## Latent-transforming growth factor beta-binding protein 2 (Ltbp2) in Mus musculus

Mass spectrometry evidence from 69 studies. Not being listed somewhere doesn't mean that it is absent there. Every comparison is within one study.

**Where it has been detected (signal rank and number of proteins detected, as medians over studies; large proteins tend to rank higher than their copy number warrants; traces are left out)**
thoracic aorta: #560 of 7900 (1 study)
aortic arch: #700 of 1900 (2 studies, 490 to 900)
tenocytes: #1500 of 6200 (1 study)
astrocytes: #1600 of 6200 (1 study)
lung fibroblasts: #1800 of 7100 (1 study)
aorta: #1800 of 4400 (3 studies, 1500 to 3200)
embryonic fibroblasts: #2200 of 6400 (12 studies, middle half 1800 to 2800)
tendon: #1700 of 3600 (1 study)
lung: #2400 of 6300 (14 studies, middle half 1600 to 3000)
fibroblasts: #3000 of 7900 (1 study)
lung tumor: #2500 of 5500 (1 study)
aortic root: #1700 of 2400 (1 study)
gonadal adipose tissue: #2800 of 6400 (1 study)
mammary xenograft tumor (Homo sapiens with Mus musculus): #3700 of 8100 (1 study)
subcutaneous white adipose tissue: #3400 of 6100 (1 study)
spleen: #4000 of 8300 (5 studies, 1600 to 5400)
cardiac outflow tract: #3800 of 6200 (1 study)
diaphragm: #4000 of 6100 (1 study)
C2C12 cells: #4900 of 7200 (1 study)

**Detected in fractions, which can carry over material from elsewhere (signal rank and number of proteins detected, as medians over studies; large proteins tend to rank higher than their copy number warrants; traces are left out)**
dermal fibroblasts, extracellular matrix: #14 of 250 (1 study)
pancreatic stellate cells, culture medium: #72 of 260 (1 study)
fibroblasts, culture medium: #200 of 1900 (2 studies, 38 to 370)
reprogrammed hepatocytes, culture medium: #320 of 1700 (1 study)
C2C12 myotubes, culture medium: #310 of 1200 (1 study)
astrocytes, culture medium: #590 of 3400 (1 study)
gonadal white adipocytes, culture medium: #1200 of 6900 (1 study)
lung, nuclear extract: #1400 of 7400 (1 study)

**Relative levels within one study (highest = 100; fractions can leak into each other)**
liver 100, kidney 58, gonadal adipose tissue 45, lung 42, down to spleen 20
fractions of 4T1 cells: 2800 g pellet 100, motile vesicles 63, small extracellular vesicles 37, large extracellular vesicles 37, down to blebbisomes 34

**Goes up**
low-quality vs standard-quality feeder layer, medium at 6 h, in conditioned medium of lethally irradiated mouse 3T3-J2 fibroblast feeder cells: 6.7× (n=3)
low-quality vs standard-quality feeder layer, medium at 16 h, in conditioned medium of lethally irradiated mouse 3T3-J2 fibroblast feeder cells: 2.6× (n=3)
high-fat diet vs normal chow diet, in aorta arch of adult male Ldlr-/- mice: 5.9× (n=5)
high-fat diet vs regular chow diet, 6 months, in aorta of Ldlr-deficient mice: 7.3× (n=4)
angiotensin II infusion vs no angiotensin II, in control mice, in whole aorta of Srf-floxed mice treated with tamoxifen: 1.9× (n=6)
Acly shRNA knockdown vs control, in mouse C3H10T1/2 cells: 1.9× (n=3)
DSS colitis day 38 vs healthy, in decellularized extracellular matrix of colon from mice: 8.4× (n=5)
DSS colitis day 80 vs healthy, in decellularized extracellular matrix of colon from mice: 5.3× (n=5)
AAV wild-type Rbm20 vs PBS, in wild-type mice, in hearts of mice: 5.2× (n=4)
Rbm20-R636Q homozygous (DCM) vs wild type, both given PBS, in hearts of mice: 2.2× (n=4)
bleomycin-induced fibrosis at day 28 vs healthy day 0, in lung tissue of mice: 4.5× (n=4)
bleomycin vs saline, in Vcan heterozygous mice, in lung tissue of mice: 27× (n=3)
bleomycin (21 days) vs PBS, in wild type, in lung of adult C57BL/6J mice: 2.1× (n=3)
Ba-EVs (periodontitis model) vs control EVs, in extracellular vesicles from mouse macrophage cultures: 1.8× (n=3)

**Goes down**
trametinib plus nintedanib (7 days) vs untreated, in secreted proteins in concentrated culture supernatant of mouse 9091 pancreatic cancer cells: 2.1× (n=3)
adenine-induced chronic kidney disease vs control diet, both vehicle-treated, in tibial cortical bone of adult male C57BL/6JCrl mice with bone marrow removed: 2.2× (n=5)
day 3 vs day 0 of reprogramming, wild-type, in mouse embryonic fibroblasts and early iPSC colonies during reprogramming with Yamanaka factors: 3.9× (n=3)
day 3 vs day 0 of reprogramming, CYLD-deficient, in mouse embryonic fibroblasts and early iPSC colonies during reprogramming with Yamanaka factors: 2.9× (n=3)
ovariectomy with vehicle vs intact mice with vehicle, in MM134 human lobular carcinoma cell xenograft tumours grown intraductally in mouse mammary glands: 2.9× (n=5)
4 weeks vs 1 week of age, in spleen of C57BL/6J mice: 2.6× (n=10)
cold (5 °C) vs thermoneutral (30 °C), 3 weeks, in subcutaneous white adipose tissue of male C57BL/6J mice: 1.7× (n=5)

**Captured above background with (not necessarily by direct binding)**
Twinkle-K320E-APEX2 vs empty vector, in APEX2 proximity-labelling streptavidin pull-downs from mouse C2C12 myoblasts: quantified only in K320E-APEX2 (n=3)

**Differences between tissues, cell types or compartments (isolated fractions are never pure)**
MoVes vs small EVs, in extracellular vesicles from mouse 4T1 breast cancer cells: 1.9× higher (n=3)
lung vs liver, ZT7, in Mus musculus nuclear extract: quantified only in Lung ZT7 (n=3)
lung vs liver, ZT10, in Mus musculus nuclear extract: quantified only in Lung ZT10 (n=3)
tendon vs central muscle, in soleus muscle of mice, dissected into parts: quantified only in tendon (n=4)

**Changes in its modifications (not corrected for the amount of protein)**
S491 phosphorylation (O08999): dexamethasone vs untreated, both insulin-stimulated, in mouse 3T3-L1 adipocytes differentiated in culture: 2.7× lower (n=4)
S491 phosphorylation (O08999): TNF vs untreated, both insulin-stimulated, in mouse 3T3-L1 adipocytes differentiated in culture: 4.3× higher (n=4)
S491 phosphorylation (O08999): dexamethasone vs untreated, both unstimulated, in mouse 3T3-L1 adipocytes differentiated in culture: 2.3× lower (n=4)
S491 phosphorylation (O08999): TNF vs untreated, both unstimulated, in mouse 3T3-L1 adipocytes differentiated in culture: 3.4× higher (n=4)
S491 phosphorylation (O08999): 32 °C vs 37 °C, both in 350 mOsm/l medium, in quiescent primary lung fibroblasts from mice, grown to confluence in culture: 1.6× higher (n=2)
S491 phosphorylation (O08999): day 3 vs day 1 after plating, wild-type Erk1, in mouse NIH3T3 cell clones stably expressing human Erk1: 3.1× lower (n=3)
S491 phosphorylation (O08999): day 3 vs day 1 after plating, Erk1 R84H, in mouse NIH3T3 cell clones stably expressing human Erk1: 2.5× lower (n=3)